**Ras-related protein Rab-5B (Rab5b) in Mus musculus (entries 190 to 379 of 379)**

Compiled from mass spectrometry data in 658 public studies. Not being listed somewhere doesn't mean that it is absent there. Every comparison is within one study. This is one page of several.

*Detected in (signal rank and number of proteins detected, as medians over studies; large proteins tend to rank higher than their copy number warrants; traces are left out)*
neuroblastoma tumor  #2500 of 8200 (2 studies, 2200 to 2800)
sublingual gland  #1700 of 3900 (1 study)
proximal colon  #2200 of 5900 (1 study)
calvarial osteoblasts  #1900 of 4800 (1 study)
synovial fluid  #1200 of 2000 (1 study)
blood basophils  #1700 of 3700 (1 study)
forepaw  #1700 of 3500 (1 study)
colon  #1700 of 3700 (10 studies, middle half 1500 to 1900)
3T3-L1 adipocytes  #1600 of 3000 (1 study)
skin  #1500 of 2700 (3 studies, 530 to 1900)
cortical thymic epithelial cells  #1600 of 2900 (1 study)
peritoneal exudate cells  #2000 of 4700 (1 study)
Paneth cells (Mus musculus with Salmonella enterica)  #2000 of 4600 (1 study)
heart infarct border zone  #1600 of 2900 (1 study)
naive CD8+ T cells  #2000 of 4700 (2 studies, 2000 to 2100)
ileum  #2300 of 6100 (1 study)
submandibular gland  #1800 of 3900 (1 study)
AML12 cells  #2300 of 5800 (2 studies, 2200 to 2400)
spinal cord neural stem cells  #2200 of 5400 (1 study)
BV-2 cells  #2400 of 6200 (3 studies, 2000 to 3500)
small intestine  #2400 of 6000 (2 studies, 1300 to 3400)
spleen B cells  #2300 of 5900 (2 studies, 2000 to 2700)
spinal cord stem cell cultures  #2200 of 4900 (1 study)
bone marrow-derived dendritic cells  #1700 of 2900 (2 studies, 1500 to 1800)
alveolar type 2 cells  #1900 of 3700 (1 study)
Paneth cells  #2100 of 4600 (1 study)
back skin  #1900 of 3600 (1 study)
muscle stem cells  #2400 of 5900 (2 studies, 880 to 3900)
thymus  #2800 of 7900 (2 studies, 2300 to 3300)
cardiac endothelial cells  #1500 of 2100 (1 study)
cortical GFP-negative cells  #2000 of 3900 (2 studies, 1500 to 2500)
spermatogonia  #2500 of 5900 (2 studies, 2200 to 2700)
immortalized macrophages  #1900 of 3400 (2 studies, 520 to 3200)
iKras PDAC cells  #2300 of 5100 (1 study)
saliva  #1700 of 2700 (1 study)
CD8+ T cells  #2700 of 6700 (8 studies, middle half 2200 to 3400)
Th2 cells  #2800 of 7200 (2 studies, 2700 to 2900)
intestinal epithelial cells  #2800 of 7300 (1 study)
lung tumor  #2300 of 5000 (2 studies, 2200 to 2400)
RAW264.7 cells  #2400 of 5300 (3 studies, 810 to 3000)
naive CD4+ T cells  #2100 of 3800 (1 study)
bone marrow inflammatory monocytes  #2800 of 6700 (1 study)
heart left ventricle  #2400 of 4600 (4 studies, 1400 to 3200)
CD4+ T cells  #2900 of 7100 (7 studies, 970 to 4000)
colon epithelial cells  #2700 of 5800 (4 studies, 1400 to 4100)
MutuDC cells  #2800 of 6400 (1 study)
neural stem cells  #2200 of 4000 (3 studies, 1600 to 2700)
cardiac outflow tract  #2800 of 6200 (1 study)
NIH-3T3 cells  #2400 of 4600 (6 studies, 1800 to 2700)
colon epithelium (Mus musculus with Citrobacter rodentium)  #2800 of 6300 (1 study)
lens  #2000 of 3100 (2 studies, 1800 to 2200)
B16 cells  #2700 of 5600 (1 study)
Pfa1 cells  #2300 of 4100 (1 study)
testis  #2800 of 5900 (7 studies, 1600 to 4600)
preosteoclasts  #2700 of 5600 (1 study)
pericytes  #2600 of 5000 (1 study)
liver sinusoidal endothelial cells  #3000 of 6500 (1 study)
pancreatic epithelial cells  #2700 of 5400 (1 study)
CLU177 cells  #2400 of 4100 (1 study)
skin fibroblasts  #2800 of 5400 (1 study)
ovary  #3200 of 6900 (2 studies, 2500 to 3900)
KPK cells  #2400 of 3700 (1 study)
bone marrow pro/pre-B cells  #2500 of 4200 (1 study)
KP-1 cells  #2400 of 3600 (1 study)
diaphragm  #3100 of 6100 (1 study)
cecum  #2600 of 4200 (1 study)
gastruloids  #2900 of 5000 (1 study)
CGR8 cells  #3200 of 6000 (1 study)
primary hepatocytes  #2900 of 4900 (2 studies, 2400 to 3400)
intestinal organoids  #3100 of 5300 (2 studies, 3000 to 3100)
induced regulatory T cells  #2600 of 3800 (1 study)
anterior presomitic mesoderm  #3700 of 7500 (1 study)
somites  #3700 of 7500 (1 study)
B16-F10 cells  #3700 of 7400 (1 study)
posterior presomitic mesoderm  #3800 of 7400 (1 study)
embryonic stem cells  #3400 of 5900 (14 studies, middle half 2100 to 3900)
activated splenocytes  #3300 of 5000 (1 study)
cytotoxic T cells  #3800 of 6700 (4 studies, 3600 to 4200)
blood progenitor cells  #4300 of 8300 (1 study)
LM3 cells  #3600 of 5800 (1 study)
LLC cells  #3500 of 5500 (1 study)
lymph node T cells  #4000 of 7000 (1 study)
ML-1 cells  #4000 of 7000 (1 study)
NSC-34 cells  #3800 of 6300 (1 study)
Ba/F3 cells  #3700 of 5700 (1 study)
MIN6 cells  #4500 of 8300 (1 study)
pluripotent stem cells  #4200 of 7000 (1 study)
cortical astrocytes  #4100 of 6500 (1 study)
embryo head  #4400 of 7400 (1 study)

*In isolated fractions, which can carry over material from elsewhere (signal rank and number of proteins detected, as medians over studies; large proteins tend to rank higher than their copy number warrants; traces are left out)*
striatum, synaptosomes  #400 of 7800 (1 study)
B16-F10 cells, extracellular vesicles  #170 of 1300 (1 study)
cultured cancer cell lines, extracellular vesicles  #220 of 1400 (1 study)
inferior colliculus, synaptosome-enriched P2 fraction  #420 of 4700 (1 study)
bone marrow-derived macrophages, phagosomes  #320 of 2100 (1 study)
bone marrow-derived dendritic cells, phagosomes  #330 of 2300 (1 study)
brain and spinal cord, myelin  #500 of 4400 (1 study)
cerebral cortex, cytosol  #690 of 8200 (1 study)
hippocampus, cytosol  #720 of 7800 (1 study)
brain microvessels, microvascular fragments  #810 of 9100 (1 study)
sciatic nerve, myelin  #300 of 1000 (1 study)
small intestinal epithelial cells, membranes  #750 of 6400 (1 study)
bone marrow, membranes  #880 of 8500 (1 study)
mesothelial cells, membranes  #750 of 6000 (1 study)
cerebral cortex, synaptosomes  #890 of 8100 (1 study)
heart, membranes  #520 of 2700 (1 study)
striatum synaptosomes, synaptosomes  #510 of 2500 (1 study)
cortical neuron soma, soma  #800 of 5800 (1 study)
striatum, synaptic membranes  #650 of 3000 (1 study)
cortical neuron neurites, neurites  #830 of 4500 (1 study)
frontal cortex, synaptosomes  #690 of 3000 (1 study)
hippocampus, synaptosomes  #920 of 5000 (3 studies, 880 to 1300)
prefrontal cortex, synaptic membranes  #760 of 3100 (1 study)
brain, extracellular vesicles  #920 of 3700 (1 study)
retina, membranes  #1100 of 4200 (1 study)
GT1-7 cells, mitochondria  #960 of 3400 (1 study)
embryonic fibroblasts, membranes  #1000 of 3700 (1 study)
GT1-7 cells, light organelle pellet  #1000 of 3500 (1 study)
hepatic stellate cells, membranes  #1100 of 3900 (1 study)
heart left ventricle, soluble fraction  #1400 of 5500 (1 study)
brown adipose tissue, mitochondria  #1300 of 4300 (1 study)
C2C12 cells, cytoplasm  #1800 of 6900 (1 study)
cerebral cortex, synaptoneurosomes  #2200 of 8600 (1 study)

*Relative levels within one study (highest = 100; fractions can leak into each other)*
brain 100, kidney 63, liver 37
cultured microglia 100, microglia 97, BV-2 cells 35
brain 100, liver 54, kidney 54
stomach 100, brain 90, gonadal adipose tissue 67, subcutaneous white adipose tissue 65, down to liver 24
fractions of 4T1 cells: small extracellular vesicles 100, 2800 g pellet 99, large extracellular vesicles 77, blebbisomes 26, down to motile vesicles 14

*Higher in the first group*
primary B cells from mouse lymph nodes | MYCi361 vs untreated, both activated | 1.6x (n=3)
cultured Kras-driven mouse cancer cells (PMXS vector control line) | 24 h starvation vs untreated | 1.4x (n=3)
mouse EPP2 pancreatic cancer cells with doxycycline-induced Cas9 | 50 nM rapamycin (40 h) vs DMSO in Ctu1 knockout cells | 1.6x (n=5)
neutrophils differentiated from mouse Hoxb8 cells for 4 days vs mouse Hoxb8 cell-derived progenitors, before differentiation | day 4 neutrophils vs day 0 progenitors, control cells | 8.4x (n=3)
primary hepatocytes isolated from liver of adult male C57BL/6NTac mice and 2D-cultured vs liver of adult male C57BL/6NTac mice | 24 h 2D culture of primary hepatocytes vs whole liver | 1.5x (n=8)
phagosomes isolated from RAW264.7 mouse macrophages | IFN-γ activation vs resting | 2x (n=3)
back skin of mice | old vs young | 1.5x (n=4)
sorted male germ cells from mouse testis | zygotene vs leptotene spermatocytes | 1.8x (n=3)

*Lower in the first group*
aorta of Ldlr-deficient mice | high-fat diet vs regular chow diet, 6 months | 2x (n=4)
primary B cells from mouse lymph nodes, activated in culture | LPS + IL-4 stimulation vs naive | 1.7x (n=3)
primary B cells from mouse lymph nodes | activated vs naive | 2.3x (n=3)
CD19+ B cells sorted from lymph nodes of adult C57BL/6 mice | LPS and IL-4 (24 h) vs naive | 1.6x (n=3)
B cells purified from lymph nodes of adult C57BL/6 mice | anti-CD40 + IL-4 (40 h) vs naive | 1.9x (n=3)
B cells purified from lymph nodes of adult C57BL/6 mice | anti-IgM (40 h) vs naive | 2.1x (n=3)
B cells purified from lymph nodes of adult C57BL/6 mice | anti-IgM + anti-CD40 (40 h) vs naive | 3x (n=3)
B cells purified from lymph nodes of adult C57BL/6 mice | anti-IgM + anti-CD40 + IL-4 (40 h) vs naive | 3.6x (n=3)
B cells purified from lymph nodes of adult C57BL/6 mice | anti-IgM + IL-4 (40 h) vs naive | 3.6x (n=3)
blastocysts from C57BL/6J female x PWK/PhJ male mice, cultured in vitro from 8-cell embryos vs full-grown oocytes of C57BL/6J female mice | blastocyst vs full-grown oocyte | 2.1x (n=2)
sorted CD45-intermediate B220-intermediate IgM-negative pro- and pre-B cell precursors from bone marrow of mice | leukemia with homozygous mutant IL7R vs control pro/pre-B cells | 1.7x (n=3)
CD8+ T cells from wild-type mice | CD3/CD28 stimulation for 48 h vs not stimulated, Foxk1 knockout | 2.3x (n=4)
decellularized extracellular matrix of colon from mice | DSS colitis day 10 vs healthy | 2x (n=5)
EpCAM+ colonic epithelial cells sorted from distal colon of C57BL/6 mice | wild-type C. rodentium-attached cells (6 dpi) vs uninfected | 1.5x (n=3)
EpCAM+ colonic epithelial cells sorted from distal colon of C57BL/6 mice | CRM12 C. rodentium-attached cells (6 dpi) vs uninfected | 1.3x (n=3)
mouse embryonic stem cells (E14TG2a) differentiated towards epiblast-like cells | 48 h of epiblast-like cell induction vs untreated | 3x (n=4)
mouse embryonic stem cells (E14TG2a) differentiated towards epiblast-like cells | 72 h of epiblast-like cell induction vs untreated | 1.5x (n=4)
mouse E14Tg2a embryonic stem cells | epiblast-like stem cells (72 h) vs 2iL ground state | 2x (n=3)
mouse E14Tg2a embryonic stem cells | 2iL to serum/LIF for 1 day vs 2iL | 1.6x (n=3)
mouse E14Tg2a embryonic stem cells | 2iL to serum/LIF for 3 days vs 2iL | 2x (n=3)
mouse E14Tg2a embryonic stem cells | CHIR99021 only (PD0325901 withdrawn) for 1 day vs 2iL | 1.8x (n=3)
epiblast-like cells differentiated for 48 h from mouse J1 embryonic stem cells vs naive mouse J1 embryonic stem cells cultured in 2i/LIF | epiblast-like cells (48 h differentiation) vs naive embryonic stem cells, both wild type | 2.1x (n=3)
mouse embryonic stem cell-derived gastruloids | 48 h vs 0 h | 1.5x (n=3)
mouse embryonic stem cell-derived gastruloids | 72 h vs 0 h | 1.6x (n=3)
mouse embryonic stem cell-derived gastruloids | 96 h vs 0 h | 2.5x (n=3)
mouse embryonic stem cell-derived gastruloids | 120 h vs 0 h | 2x (n=3)
NP-40 soluble fraction of left ventricles of 14-17 week old mice | Rbm20 P635L knock-in vs wild type | 1.5x (n=6)
NP-40 soluble fraction of left ventricles of 14-17 week old mice | Rbm20 R636Q knock-in vs wild type | 1.5x (n=6)
immortalized mouse macrophages (wild type) | LPS (6 h) vs untreated | 1.7x (n=3)
immortalized mouse macrophages with CRISPR MARCKS knockout | LPS (6 h) vs untreated, in MARCKS knockout cells | 1.7x (n=3)
intestinal epithelial cells isolated from the colon of mice | wild-type Citrobacter rodentium infection vs uninfected | 1.3x (n=2)
lung tissue of mice | bleomycin vs saline, in Vcan heterozygous mice | 1.9x (n=3)
mouse MBEC4 brain microvascular endothelial cells | low arginine vs normal arginine medium, both with GCN2iB | 1.7x (n=3)
naive CD4+ T cells purified from spleens of mice | 24 h activation with anti-CD3/CD28 vs resting, young mice | 1.6x (n=3)
superior mesenteric artery of 14-week-old mice | smooth muscle-specific LRP1 knockout vs wild type | 1.9x (n=4)

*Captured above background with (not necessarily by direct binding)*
streptavidin pull-downs of biotinylated proteins from isolated cortical blood vessels of adult mice with astrocyte-specific AAV expression | astrocyte TurboID endfoot pull-down vs tdTomato control pull-down, both PBS-injected | quantified only in TurboID PBS (n=3)
anti-FLAG pull-downs from Atg7 knockout mouse embryonic fibroblasts | ATG7(2) pull-down vs empty vector pull-down | 2.3x (n=3)
streptavidin pull-downs from medial forebrain bundle of adult mice with APEX2 expressed in dopaminergic neurons | APEX2 labeling vs APEX2-negative control | quantified only in MFB APEX2 (n=4)

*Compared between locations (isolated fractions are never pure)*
extracellular vesicles from mouse 4T1 breast cancer cells | MoVes vs small EVs | 5.5x lower (n=3)
extracellular vesicles from mouse 4T1 breast cancer cells | MoVes vs large EVs | 5.7x lower (n=3)
Mus musculus | brain capillary fraction vs whole brain lysate | 2x lower (n=4)
Mus musculus | isolated brain endothelial cells vs full brain tissue | 1.9x higher (n=4)
Mus musculus | GFP-positive interneurons vs GFP-negative cells, both from sham mice | 1.7x lower (n=6)
Mus musculus | kidney vs brain | 1.6x lower (n=2)
Mus musculus | kidney vs brain | 1.9x lower (n=2)
Mus musculus | liver vs brain | 2.7x lower (n=2)
Mus musculus | liver vs brain | 1.9x lower (n=2)
Mus musculus membranes | lung vs liver | 1.8x higher (n=3)
Mus musculus nuclear extract | lung vs liver, ZT7 | 2.4x higher (n=3)
mouse neural stem cells | nucleus vs whole cell input | 1.8x lower (n=4)
Mus musculus | sorted mast cells vs total peritoneal exudate cells | 1.6x higher (n=6)
Mus musculus | outer nuclear layer vs photoreceptor segments, in control mice | 3.2x lower (n=6)
heart tissue of mice | right atrium vs right ventricle | 1.5x higher (n=3)
Mus musculus T-cell blasts | TIS vs parental cell lysate | 12x higher (n=3)
Mus musculus T-cell blasts | exosomes vs parental cell lysate | 33x higher (n=3)